== Library-matched metabolites in Staphylococcus aureus TCH1516 cultures grown in CA-MHB ==

TCH1516 is a methicillin-resistant Staphylococcus aureus strain of the USA300 lineage, originally isolated from a clinical infection. Cultures were grown in cation-adjusted Mueller-Hinton broth and sampled at several time points, then profiled by untargeted tandem mass spectrometry in positive mode, with identifications made by matching fragment spectra against libraries.

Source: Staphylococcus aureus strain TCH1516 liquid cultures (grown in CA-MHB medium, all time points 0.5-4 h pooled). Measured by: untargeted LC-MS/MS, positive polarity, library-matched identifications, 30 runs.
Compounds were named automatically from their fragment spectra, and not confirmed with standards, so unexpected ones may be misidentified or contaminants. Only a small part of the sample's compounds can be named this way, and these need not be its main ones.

{"molecule": "C10:0 N-Acyl arginine", "runs_seen_in": "29/30"}
{"molecule": "C10:0 N-Acyl tyrosine", "runs_seen_in": "14/30"}
{"molecule": "cyclo(Tyr-Pro)", "runs_seen_in": "6/30"}
{"molecule": "Phe-C10:0", "runs_seen_in": "5/30"}
{"molecule": "Phe-C8:0", "runs_seen_in": "5/30"}

Medium-chain N-acyl amino acids (decanoyl arginine, tyrosine and phenylalanine, and octanoyl phenylalanine) dominate the named compounds, and the diketopiperazine cyclo(Tyr-Pro) is also detected. Some of these may partly originate from the hydrolysate-based medium.